# Proteome of vehicle-treated mouse embryonic stem cells engineered for inducible RACK1 removal [1-303 of 2426]

Mouse embryonic stem cells were engineered with Ribo-Tweezer, a tool for rapidly removing a chosen ribosomal protein. Here it targets RACK1, a protein on the head of the small ribosomal subunit that also acts as a signalling scaffold. This page covers whole-cell lysate from cells given vehicle only, so RACK1 is still present.

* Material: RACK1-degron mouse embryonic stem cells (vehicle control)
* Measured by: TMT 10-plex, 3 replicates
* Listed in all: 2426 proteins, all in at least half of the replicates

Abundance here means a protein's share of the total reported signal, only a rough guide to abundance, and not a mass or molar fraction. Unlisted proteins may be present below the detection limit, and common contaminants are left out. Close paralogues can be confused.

rank	gene name	accession	protein name	share (%)
1	Gapdh/Gapdhs	P16858	Glyceraldehyde-3-phosphate dehydrogenase	2
2	Hspa8/Hspa2	P63017	Heat shock cognate 71 kDa protein	1.4
3	Hsp90ab1	P11499	Heat shock protein HSP 90-beta	1
4	Tubb5	P99024	Tubulin beta-5 chain	1
5	Eef1a1/Eef1a2	P10126	Elongation factor 1-alpha 1	1
6	Pkm/Pklr	P52480	Pyruvate kinase PKM	0.99
7	Eef2	P58252	Elongation factor 2	0.87
8	Ncl	P09405	Nucleolin	0.85
9	Hsp90aa1	P07901	Heat shock protein HSP 90-alpha	0.69
10	Hspd1	P63038	60 kDa heat shock protein, mitochondrial	0.68
11	Tuba1b/Tuba1c/Tuba8/…	P05213	Tubulin alpha-1B chain	0.68
12	Eno1/Eno2	P17182	Alpha-enolase	0.66
13	Pgk1/Pgk2	P09411	Phosphoglycerate kinase 1	0.66
14	Actb/Actg1/Actbl2	P60710	Actin, cytoplasmic 1	0.6
15	Ppia	P17742	Peptidyl-prolyl cis-trans isomerase A	0.57
16	Nme2	Q01768	Nucleoside diphosphate kinase B	0.53
17	Atp5f1b	P56480	ATP synthase F(1) complex catalytic subunit beta, mitochondrial	0.5
18	Ldha/Ldhc	P06151	L-lactate dehydrogenase A chain	0.42
19	Tkt	P40142	Transketolase	0.4
20	Npm1	Q61937	Nucleophosmin	0.4
21	Dync1h1	Q9JHU4	Cytoplasmic dynein 1 heavy chain 1	0.39
22	Vcp	Q01853	Transitional endoplasmic reticulum ATPase	0.39
23	Hsp90b1	P08113	Endoplasmin	0.39
24	Eif3a	P23116	Eukaryotic translation initiation factor 3 subunit A	0.38
25	Rpl4	Q9D8E6	Large ribosomal subunit protein uL4	0.38
26	Cct4	P80315	T-complex protein 1 subunit delta	0.38
27	Gart	Q64737	Trifunctional purine biosynthetic protein adenosine-3	0.37
28	Ipo5	Q8BKC5	Importin-5	0.36
29	Cltc	Q68FD5	Clathrin heavy chain 1	0.36
30	Rplp2	P99027	Large ribosomal subunit protein P2	0.36
31	Prdx1	P35700	Peroxiredoxin-1	0.36
32	Rpl3	P27659	Large ribosomal subunit protein uL3	0.35
33	Rps3	P62908	Small ribosomal subunit protein uS3	0.35
34	Rpl17	Q9CPR4	Large ribosomal subunit protein uL22	0.33
35	Rps7	P62082	Small ribosomal subunit protein eS7	0.33
36	Eef1g	Q9D8N0	Elongation factor 1-gamma	0.33
37	Cct8	P42932	T-complex protein 1 subunit theta	0.33
38	Rps4x	P62702	Small ribosomal subunit protein eS4	0.33
39	Eif4a1	P60843	Eukaryotic initiation factor 4A-I	0.32
40	Psmd11	Q8BG32	26S proteasome non-ATPase regulatory subunit 11	0.32
41	Gpi	P06745	Glucose-6-phosphate isomerase	0.32
42	Rpl38	Q9JJI8	Large ribosomal subunit protein eL38	0.32
43	Mybbp1a	Q7TPV4	Myb-binding protein 1A	0.31
44	Rpl35	Q6ZWV7	Large ribosomal subunit protein uL29	0.31
45	Nap1l1	P28656	Nucleosome assembly protein 1-like 1	0.31
46	Rpl18a	P62717	Large ribosomal subunit protein eL20	0.3
47	Cct5	P80316	T-complex protein 1 subunit epsilon	0.3
48	Ddb1	Q3U1J4	DNA damage-binding protein 1	0.29
49	Atp5f1a	Q03265	ATP synthase F(1) complex subunit alpha, mitochondrial	0.28
50	Pdia3	P27773	Protein disulfide-isomerase A3	0.28
51	Rps13	P62301	Small ribosomal subunit protein uS15	0.28
52	Lrpprc	Q6PB66	Leucine-rich PPR motif-containing protein, mitochondrial	0.28
53	Stip1	Q60864	Stress-induced-phosphoprotein 1	0.28
54	Cfl1	P18760	Cofilin-1	0.28
55	Cad	B2RQC6	Multifunctional protein CAD	0.27
56	Fasn	P19096	Fatty acid synthase	0.27
57	Snrnp200	Q6P4T2	U5 small nuclear ribonucleoprotein 200 kDa helicase	0.26
58	Hnrnpa3	Q8BG05	Heterogeneous nuclear ribonucleoprotein A3	0.26
59	Cct3	P80318	T-complex protein 1 subunit gamma	0.25
60	Rpl10a	P53026	Large ribosomal subunit protein uL1	0.25
61	Cct2	P80314	T-complex protein 1 subunit beta	0.25
62	Kpnb1	P70168	Importin subunit beta-1	0.25
63	Shmt2	Q9CZN7	Serine hydroxymethyltransferase, mitochondrial	0.25
64	Gcn1	E9PVA8	Stalled ribosome sensor GCN1	0.24
65	Rps15	P62843	Small ribosomal subunit protein uS19	0.24
66	Ran/Rasl2-9	P62827	GTP-binding nuclear protein Ran	0.24
67	Gdi2	Q61598	Rab GDP dissociation inhibitor beta	0.24
68	Rps15a	P62245	Small ribosomal subunit protein uS8	0.23
69	Actn4	P57780	Alpha-actinin-4	0.23
70	Mdn1	J3QMC5	Midasin	0.23
71	Eprs1	Q8CGC7	Bifunctional glutamate/proline--tRNA ligase	0.23
72	Hspa5	P20029	Endoplasmic reticulum chaperone BiP	0.23
73	Rplp0	P14869	Large ribosomal subunit protein uL10	0.22
74	Nasp	Q99MD9	Nuclear autoantigenic sperm protein	0.22
75	Atxn10	P28658	Ataxin-10	0.22
76	Rps10	P63325	Small ribosomal subunit protein eS10	0.22
77	Cand1	Q6ZQ38	Cullin-associated NEDD8-dissociated protein 1	0.21
78	Hspe1	Q64433	10 kDa heat shock protein, mitochondrial	0.21
79	Lars1	Q8BMJ2	Leucine--tRNA ligase, cytoplasmic	0.21
80	Rrm1	P07742	Ribonucleoside-diphosphate reductase large subunit	0.21
81	Prdx6	O08709	Peroxiredoxin-6	0.21
82	Upp1	P52624	Uridine phosphorylase 1	0.21
83	Fkbp4	P30416	Peptidyl-prolyl cis-trans isomerase FKBP4	0.21
84	Psmc5	P62196	26S proteasome regulatory subunit 8	0.2
85	Gars1	Q9CZD3	Glycine--tRNA ligase	0.2
86	Prpf8	Q99PV0	Pre-mRNA-processing-splicing factor 8	0.2
87	Iars1	Q8BU30	Isoleucine--tRNA ligase, cytoplasmic	0.2
88	Ppp2r1a	Q76MZ3	Serine/threonine-protein phosphatase 2A 65 kDa regulatory subunit A alpha isoform	0.2
89	H2bc7/H2bc3/Hist1h2bp/…	P10853	Histone H2B type 1-F/J/L	0.2
90	Trim28	Q62318	Transcription intermediary factor 1-beta	0.2
91	Hnrnpa1	P49312	Heterogeneous nuclear ribonucleoprotein A1	0.2
92	Slc25a5/Slc25a31	P51881	ADP/ATP translocase 2	0.19
93	Hspa9	P38647	Stress-70 protein, mitochondrial	0.19
94	Acly	Q91V92	ATP-citrate synthase	0.19
95	Eif3l	Q8QZY1	Eukaryotic translation initiation factor 3 subunit L	0.19
96	Hnrnpab	Q99020	Heterogeneous nuclear ribonucleoprotein A/B	0.19
97	Asns	Q61024	Asparagine synthetase [glutamine-hydrolyzing]	0.19
98	Cse1l	Q9ERK4	Exportin-2	0.19
99	Rpl7a	P12970	Large ribosomal subunit protein eL8	0.19
100	Rps3a	P97351	Small ribosomal subunit protein eS1	0.19
101	Nedd4	P46935	E3 ubiquitin-protein ligase NEDD4	0.19
102	Rpsa	P14206	Small ribosomal subunit protein uS2	0.19
103	Nmt1	O70310	Glycylpeptide N-tetradecanoyltransferase 1	0.19
104	Hspa4/Hspa4l	Q61316	Heat shock 70 kDa protein 4	0.19
105	Psmd7	P26516	26S proteasome non-ATPase regulatory subunit 7	0.19
106	Rars1	Q9D0I9	Arginine--tRNA ligase, cytoplasmic	0.19
107	Msh2	P43247	DNA mismatch repair protein Msh2	0.18
108	Cct6a	P80317	T-complex protein 1 subunit zeta	0.18
109	Hnrnpa2b1	O88569	Heterogeneous nuclear ribonucleoproteins A2/B1	0.18
110	Vdac1	Q60932	Non-selective voltage-gated ion channel VDAC1	0.18
111	Hnrnpk	P61979	Heterogeneous nuclear ribonucleoprotein K	0.18
112	Rack1	P68040	Small ribosomal subunit protein RACK1	0.18
113	Cct7	P80313	T-complex protein 1 subunit eta	0.18
114	Rpl5	P47962	Large ribosomal subunit protein uL18	0.18
115	Tcp1	P11983	T-complex protein 1 subunit alpha	0.17
116	Ptbp1	P17225	Polypyrimidine tract-binding protein 1	0.17
117	Set	Q9EQU5	Protein SET	0.17
118	Psmd2	Q8VDM4	26S proteasome non-ATPase regulatory subunit 2	0.17
119	P4hb	P09103	Protein disulfide-isomerase	0.17
120	Ganab	Q8BHN3	Neutral alpha-glucosidase AB	0.17
121	Psma6	Q9QUM9	Proteasome subunit alpha type-6	0.17
122	Ppa1	Q9D819	Inorganic pyrophosphatase	0.17
123	Ehd1/Ehd3/Ehd2	Q9WVK4	EH domain-containing protein 1	0.17
124	Adsl	P54822	Adenylosuccinate lyase	0.17
125	Rpl7	P14148	Large ribosomal subunit protein uL30	0.17
126	Rpl6	P47911	Large ribosomal subunit protein eL6	0.17
127	Xpo1	Q6P5F9	Exportin-1	0.17
128	Snd1	Q78PY7	Staphylococcal nuclease domain-containing protein 1	0.16
129	Pfkl	P12382	ATP-dependent 6-phosphofructokinase, liver type	0.16
130	Naca	P70670	Nascent polypeptide-associated complex subunit alpha, muscle-specific form	0.16
131	Uba1/Uba1y	Q02053	Ubiquitin-like modifier-activating enzyme 1	0.16
132	Ruvbl1	P60122	RuvB-like 1	0.16
133	Mdh2	P08249	Malate dehydrogenase, mitochondrial	0.16
134	Aldoa	P05064	Fructose-bisphosphate aldolase A	0.16
135	Rbbp7	Q60973	Histone-binding protein RBBP7	0.16
136	Utp20	Q5XG71	Small subunit processome component 20 homolog	0.16
137	Mcm3	P25206	DNA replication licensing factor MCM3	0.15
138	Got2	P05202	Aspartate aminotransferase, mitochondrial	0.15
139	Msh6	P54276	DNA mismatch repair protein Msh6	0.15
140	Anxa6	P14824	Annexin A6	0.15
141	Ckb	Q04447	Creatine kinase B-type	0.15
142	Ddx39a	Q8VDW0	ATP-dependent RNA helicase DDX39A	0.15
143	Ncapd2	Q8K2Z4	Condensin complex subunit 1	0.15
144	Tpi1	P17751	Triosephosphate isomerase	0.15
145	Sf3b1	Q99NB9	Splicing factor 3B subunit 1	0.15
146	Eif3m	Q99JX4	Eukaryotic translation initiation factor 3 subunit M	0.15
147	Pgam1/Pgam2	Q9DBJ1	Phosphoglycerate mutase 1	0.15
148	Kpna2	P52293	Importin subunit alpha-1	0.15
149	Tpm3	P21107	Tropomyosin alpha-3 chain	0.15
150	Sars1	P26638	Serine--tRNA ligase, cytoplasmic	0.15
151	Rpl13	P47963	Large ribosomal subunit protein eL13	0.15
152	Rps18	P62270	Small ribosomal subunit protein uS13	0.14
153	Rps25	P62852	Small ribosomal subunit protein eS25	0.14
154	Tnpo1	Q8BFY9	Transportin-1	0.14
155	Ddx3x/D1Pas1	Q62167	ATP-dependent RNA helicase DDX3X	0.14
156	Pa2g4	P50580	Proliferation-associated protein 2G4	0.14
157	Tpr	F6ZDS4	Nucleoprotein TPR	0.14
158	Tardbp	Q921F2	TAR DNA-binding protein 43	0.14
159	Impdh2	P24547	Inosine-5'-monophosphate dehydrogenase 2	0.14
160	Qars1	Q8BML9	Glutamine--tRNA ligase	0.14
161	Psmc4	P54775	26S proteasome regulatory subunit 6B	0.14
162	Tpt1	P63028	Translationally-controlled tumor protein	0.14
163	Ahcy	P50247	Adenosylhomocysteinase	0.14
164	Aars1	Q8BGQ7	Alanine--tRNA ligase, cytoplasmic	0.14
165	Ipo7	Q9EPL8	Importin-7	0.14
166	Psmc2	P46471	26S proteasome regulatory subunit 7	0.14
167	Fbl	P35550	rRNA 2'-O-methyltransferase fibrillarin	0.14
168	Atic	Q9CWJ9	Bifunctional purine biosynthesis protein ATIC	0.14
169	Syncrip	Q7TMK9	Heterogeneous nuclear ribonucleoprotein Q	0.14
170	Iqgap1	Q9JKF1	Ras GTPase-activating-like protein IQGAP1	0.14
171	Hmgb1	P63158	High mobility group protein B1	0.14
172	Nsun2	Q1HFZ0	RNA cytosine C(5)-methyltransferase NSUN2	0.14
173	Eif3h	Q91WK2	Eukaryotic translation initiation factor 3 subunit H	0.14
174	Rpl23	P62830	Large ribosomal subunit protein uL14	0.14
175	Rpl23a	P62751	Large ribosomal subunit protein uL23	0.14
176	Naa15/Naa16	Q80UM3	N-alpha-acetyltransferase 15, NatA auxiliary subunit	0.13
177	Mthfd1	Q922D8	C-1-tetrahydrofolate synthase, cytoplasmic	0.13
178	Rpn2	Q9DBG6	Dolichyl-diphosphooligosaccharide--protein glycosyltransferase subunit 2	0.13
179	Nme1	P15532	Nucleoside diphosphate kinase A	0.13
180	Gmps	Q3THK7	GMP synthase [glutamine-hydrolyzing]	0.13
181	G3bp1	P97855	Ras GTPase-activating protein-binding protein 1	0.13
182	Anp32b	Q9EST5	Acidic leucine-rich nuclear phosphoprotein 32 family member B	0.13
183	Rpl11	Q9CXW4	Large ribosomal subunit protein uL5	0.13
184	Ctnna1/Ctnna2/Ctnna3	P26231	Catenin alpha-1	0.13
185	Psmd1	Q3TXS7	26S proteasome non-ATPase regulatory subunit 1	0.13
186	Rps24	P62849	Small ribosomal subunit protein eS24	0.13
187	Ranbp2	Q9ERU9	E3 SUMO-protein ligase RanBP2	0.13
188	Mcm7	Q61881	DNA replication licensing factor MCM7	0.13
189	Eif5	P59325	Eukaryotic translation initiation factor 5	0.13
190	Pfn1	P62962	Profilin-1	0.13
191	Cacybp	Q9CXW3	Calcyclin-binding protein	0.13
192	Ddx21	Q9JIK5	Nucleolar RNA helicase 2	0.13
193	Eif5a/Eif5a2	P63242	Eukaryotic translation initiation factor 5A-1	0.13
194	Ddx1	Q91VR5	ATP-dependent RNA helicase DDX1	0.13
195	H4c1	P62806	Histone H4	0.13
196	Ddx5	Q61656	Probable ATP-dependent RNA helicase DDX5	0.13
197	Ezr	P26040	Ezrin	0.13
198	Mthfd1l	Q3V3R1	Monofunctional C1-tetrahydrofolate synthase, mitochondrial	0.13
199	Ldhb	P16125	L-lactate dehydrogenase B chain	0.13
200	Hmgb2	P30681	High mobility group protein B2	0.12
201	Btf3	Q64152	Transcription factor BTF3	0.12
202	Ssb	P32067	Lupus La protein homolog	0.12
203	Caprin1	Q60865	Caprin-1	0.12
204	St13	Q99L47	Hsc70-interacting protein	0.12
205	Rps19	Q9CZX8	Small ribosomal subunit protein eS19	0.12
206	Lap3	Q9CPY7	Cytosol aminopeptidase	0.12
207	Eif4g1/Eif4g3	Q6NZJ6	Eukaryotic translation initiation factor 4 gamma 1	0.12
208	Psmc6	P62334	26S proteasome regulatory subunit 10B	0.12
209	Cul4b/Cul4a	A2A432	Cullin-4B	0.12
210	Ola1	Q9CZ30	Obg-like ATPase 1	0.12
211	Mars1	Q68FL6	Methionine--tRNA ligase, cytoplasmic	0.11
212	Atp6v1a	P50516	V-type proton ATPase catalytic subunit A	0.11
213	Rps8	P62242	Small ribosomal subunit protein eS8	0.11
214	Sfr1	Q8BP27	Swi5-dependent recombination DNA repair protein 1 homolog	0.11
215	Akap12	Q9WTQ5	A-kinase anchor protein 12	0.11
216	Csnk2a1	Q60737	Casein kinase II subunit alpha	0.11
217	Vim/Des/Nefm/…	P20152	Vimentin	0.11
218	Rps2	P25444	Small ribosomal subunit protein uS5	0.11
219	Aco2	Q99KI0	Aconitate hydratase, mitochondrial	0.11
220	Dnaja1	P63037	DnaJ homolog subfamily A member 1	0.11
221	Tln1	P26039	Talin-1	0.11
222	Rps17	P63276	Small ribosomal subunit protein eS17	0.11
223	Psmb3	Q9R1P1	Proteasome subunit beta type-3	0.11
224	Rpn1	Q91YQ5	Dolichyl-diphosphooligosaccharide--protein glycosyltransferase subunit 1	0.11
225	Gldc	Q91W43	Glycine dehydrogenase (decarboxylating), mitochondrial	0.11
226	Prps1	Q9D7G0	Ribose-phosphate pyrophosphokinase 1	0.11
227	Mcm2	P97310	DNA replication licensing factor MCM2	0.11
228	Nmt2	O70311	Glycylpeptide N-tetradecanoyltransferase 2	0.11
229	Rangap1	P46061	Ran GTPase-activating protein 1	0.11
230	Rpl24	Q8BP67	Large ribosomal subunit protein eL24	0.11
231	L1td1	Q587J6	LINE-1 type transposase domain-containing protein 1	0.11
232	Vars1	Q9Z1Q9	Valine--tRNA ligase	0.11
233	Psmb1	O09061	Proteasome subunit beta type-1	0.11
234	Rpl8	P62918	Large ribosomal subunit protein uL2	0.1
235	Pfkp	Q9WUA3	ATP-dependent 6-phosphofructokinase, platelet type	0.1
236	Pcbp1/Pcbp3/Pcbp4	P60335	Poly(rC)-binding protein 1	0.1
237	Mcm5	P49718	DNA replication licensing factor MCM5	0.1
238	Glud1	P26443	Glutamate dehydrogenase 1, mitochondrial	0.1
239	Pgd	Q9DCD0	6-phosphogluconate dehydrogenase, decarboxylating	0.1
240	Sf3b3	Q921M3	Splicing factor 3B subunit 3	0.1
241	Aldh18a1	Q9Z110	Delta-1-pyrroline-5-carboxylate synthase	0.1
242	Parp1	P11103	Poly [ADP-ribose] polymerase 1	0.1
243	Pabpc1	P29341	Polyadenylate-binding protein 1	0.1
244	Dnajc8	Q6NZB0	DnaJ homolog subfamily C member 8	0.1
245	Txnrd1	Q9JMH6	Thioredoxin reductase 1, cytoplasmic	0.1
246	Phb1	P67778	Prohibitin 1	0.1
247	Matr3	Q8K310	Matrin-3	0.1
248	Rpl14	Q9CR57	Large ribosomal subunit protein eL14	0.1
249	Psat1	Q99K85	Phosphoserine aminotransferase	0.1
250	Abce1	P61222	ATP-binding cassette sub-family E member 1	0.099
251	Hyou1	Q9JKR6	Hypoxia up-regulated protein 1	0.099
252	Fh	P97807	Fumarate hydratase, mitochondrial	0.099
253	Mcm6	P97311	DNA replication licensing factor MCM6	0.099
254	Kpna3	O35344	Importin subunit alpha-4	0.098
255	Tdh	Q8K3F7	L-threonine 3-dehydrogenase, mitochondrial	0.098
256	Lig1	P37913	DNA ligase 1	0.098
257	Hat1	Q8BY71	Histone acetyltransferase type B catalytic subunit	0.098
258	Bclaf1	Q8K019	Bcl-2-associated transcription factor 1	0.097
259	Aldh2	P47738	Aldehyde dehydrogenase, mitochondrial	0.097
260	Arf3/Arf1/Arf2	P61205	ADP-ribosylation factor 3	0.097
261	Tars1	Q9D0R2	Threonine--tRNA ligase 1, cytoplasmic	0.096
262	Trip12	G5E870	E3 ubiquitin-protein ligase TRIP12	0.096
263	Heatr1	G3X9B1	HEAT repeat-containing protein 1	0.095
264	Cth	Q8VCN5	Cystathionine gamma-lyase	0.095
265	Naa50	Q6PGB6	N-alpha-acetyltransferase 50	0.095
266	Pfas	Q5SUR0	Phosphoribosylformylglycinamidine synthase	0.094
267	Usp9x/Usp9y	P70398	Ubiquitin carboxyl-terminal hydrolase 9X	0.094
268	Eif3b	Q8JZQ9	Eukaryotic translation initiation factor 3 subunit B	0.093
269	Chd4	Q6PDQ2	Chromodomain-helicase-DNA-binding protein 4	0.093
270	Vps35	Q9EQH3	Vacuolar protein sorting-associated protein 35	0.093
271	Eif3f	Q9DCH4	Eukaryotic translation initiation factor 3 subunit F	0.093
272	Igf2bp1	O88477	Insulin-like growth factor 2 mRNA-binding protein 1	0.093
273	Pdcd11	Q6NS46	Protein RRP5 homolog	0.093
274	Copb1	Q9JIF7	Coatomer subunit beta	0.092
275	Usp7	Q6A4J8	Ubiquitin carboxyl-terminal hydrolase 7	0.092
276	Brix1	Q9DCA5	Ribosome biogenesis protein BRX1 homolog	0.091
277	Hdlbp	Q8VDJ3	Vigilin	0.091
278	Farsa	Q8C0C7	Phenylalanine--tRNA ligase alpha subunit	0.09
279	H1-2	P15864	Histone H1.2	0.09
280	Rpl13a	P19253	Large ribosomal subunit protein uL13	0.09
281	Copa	Q8CIE6	Coatomer subunit alpha	0.09
282	Rpl29	P47915	Large ribosomal subunit protein eL29	0.09
283	Lmnb1	P14733	Lamin-B1	0.089
284	Prpf19	Q99KP6	Pre-mRNA-processing factor 19	0.089
285	Hnrnpu	Q8VEK3	Heterogeneous nuclear ribonucleoprotein U	0.088
286	Ube2l3	P68037	Ubiquitin-conjugating enzyme E2 L3	0.088
287	Pcbp2	Q61990	Poly(rC)-binding protein 2	0.087
288	Got1	P05201	Aspartate aminotransferase, cytoplasmic	0.087
289	Hnrnpm	Q9D0E1	Heterogeneous nuclear ribonucleoprotein M	0.086
290	Glo1	Q9CPU0	Lactoylglutathione lyase	0.086
291	Ide	Q9JHR7	Insulin-degrading enzyme	0.085
292	Pdia4	P08003	Protein disulfide-isomerase A4	0.085
293	Tomm70	Q9CZW5	Mitochondrial import receptor subunit TOM70	0.085
294	Nup205	B9EJ54	Nucleoporin 205	0.085
295	Rps20	P60867	Small ribosomal subunit protein uS10	0.085
296	Ddx17	Q501J6	Probable ATP-dependent RNA helicase DDX17	0.084
297	Pgm1	Q9D0F9	Phosphoglucomutase-1	0.084
298	Hnrnpa0	Q9CX86	Heterogeneous nuclear ribonucleoprotein A0	0.084
299	Dis3	Q9CSH3	Exosome complex exonuclease RRP44	0.084
300	Cars1	Q9ER72	Cysteine--tRNA ligase, cytoplasmic	0.084
301	Flna/Flnc	Q8BTM8	Filamin-A	0.084
302	Rpl21	O09167	Large ribosomal subunit protein eL21	0.084
303	Rpl9	P51410	Large ribosomal subunit protein uL6	0.083

The most abundant proteins are glycolytic enzymes (GAPDH, pyruvate kinase, enolase, phosphoglycerate kinase), chaperones (HSC70, HSP90, the mitochondrial HSP60 and the TRiC/CCT complex), tubulin and actin, and the translation machinery, including elongation factors and many ribosomal proteins. Nucleolin and nucleophosmin also rank high, which fits rapidly dividing stem cells with active ribosome production.